# Nebl nebulette isoform X3 in Cavia porcellus

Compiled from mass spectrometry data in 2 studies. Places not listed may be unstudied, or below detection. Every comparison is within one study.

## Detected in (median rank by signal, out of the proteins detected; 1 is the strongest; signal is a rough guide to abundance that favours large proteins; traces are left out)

- retina: rank 2200 of 6600 (1 study)
- choroid: rank 2700 of 6700 (1 study)
- sclera: rank 3900 of 6100 (1 study)

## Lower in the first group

- aortic constriction plus isoproterenol heart failure vs sham control [left ventricle free wall of guinea pig hearts]: 1.4-fold (n=4)

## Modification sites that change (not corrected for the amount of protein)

- S732 phosphorylation (XP_023418229.1): SB p38 inhibitor treatment vs no inhibitor, both in aortic constriction plus isoproterenol heart failure [left ventricle free wall of guinea pig hearts]: 2.3-fold lower (n=4)
- S855 phosphorylation (XP_023418229.1): SB p38 inhibitor treatment vs no inhibitor, both in aortic constriction plus isoproterenol heart failure [left ventricle free wall of guinea pig hearts]: 1.7-fold lower (n=4)
- S856 phosphorylation (XP_023418229.1): SB p38 inhibitor treatment vs no inhibitor, both in aortic constriction plus isoproterenol heart failure [left ventricle free wall of guinea pig hearts]: 1.7-fold lower (n=4)
- T858 phosphorylation (XP_023418229.1): SB p38 inhibitor treatment vs no inhibitor, both in aortic constriction plus isoproterenol heart failure [left ventricle free wall of guinea pig hearts]: 1.6-fold lower (n=4)
- T861 phosphorylation (XP_023418229.1): SB p38 inhibitor treatment vs no inhibitor, both in aortic constriction plus isoproterenol heart failure [left ventricle free wall of guinea pig hearts]: 1.6-fold lower (n=4)